**INTS2 (Integrator complex subunit 2), Sus scrofa**

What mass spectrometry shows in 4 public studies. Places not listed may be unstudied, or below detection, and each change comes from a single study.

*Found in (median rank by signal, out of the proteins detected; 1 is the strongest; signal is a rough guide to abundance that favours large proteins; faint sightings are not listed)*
ileum [#1900 of 3300 (1 study)]
pancreatic ductal organoids [#4500 of 8300 (1 study)]
pancreas [#4300 of 6500 (2 studies, 4100 to 4600)]